== ERC1 ELKS/RAB6-interacting/CAST family member 1 in Bos taurus ==

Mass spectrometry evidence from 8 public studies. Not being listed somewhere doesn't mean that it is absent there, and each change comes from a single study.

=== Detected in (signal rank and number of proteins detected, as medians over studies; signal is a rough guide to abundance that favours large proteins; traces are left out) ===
MDBK cells [rank 300 of 3100 (1 study)]
MDBK cells (Bos taurus with Caprine alphaherpesvirus 1) [rank 300 of 3100 (1 study)]
testis [rank 760 of 4400 (1 study)]
arcuate nucleus [rank 920 of 4300 (1 study)]
myoblasts [rank 1900 of 4800 (1 study)]
granulosa cells [rank 2100 of 4100 (1 study)]
kidney [rank 2900 of 5200 (1 study)]

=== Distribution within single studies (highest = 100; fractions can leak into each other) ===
endometrium decellularized extracellular matrix 100, ovarian medulla decellularized extracellular matrix 60, ovarian cortex decellularized extracellular matrix 54, oviduct decellularized extracellular matrix 46

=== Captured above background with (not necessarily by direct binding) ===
anti-alpha4s pull-down vs OX8 control antibody pull-down — immunoprecipitates from bovine testis — 14-fold (n=4)

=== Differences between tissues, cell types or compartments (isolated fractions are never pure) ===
endometrium vs oviduct — Bos taurus decellularized extracellular matrix — 2.1-fold higher (n=10)